# Zymomonas mobilis Pyridoxal phosphate homeostasis protein (ZMO0142)

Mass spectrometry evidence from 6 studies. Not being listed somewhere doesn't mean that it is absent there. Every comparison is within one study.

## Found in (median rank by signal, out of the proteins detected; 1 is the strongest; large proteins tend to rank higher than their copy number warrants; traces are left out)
cultured cells — #370 of 1500 (6 studies, 260 to 670)

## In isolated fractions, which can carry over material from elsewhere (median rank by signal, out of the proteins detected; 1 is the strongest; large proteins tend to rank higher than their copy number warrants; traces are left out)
cultured cells, culture medium — #330 of 1200 (1 study)

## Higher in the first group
25% hydrolysate vs minimal medium [Zymomonas mobilis ZM4 cultures grown anaerobically]: 1.7-fold (n=3)
50% hydrolysate vs minimal medium [Zymomonas mobilis ZM4 cultures grown anaerobically]: 2.2-fold (n=3)
100% hydrolysate vs minimal medium [Zymomonas mobilis ZM4 cultures grown anaerobically]: 2.8-fold (n=3)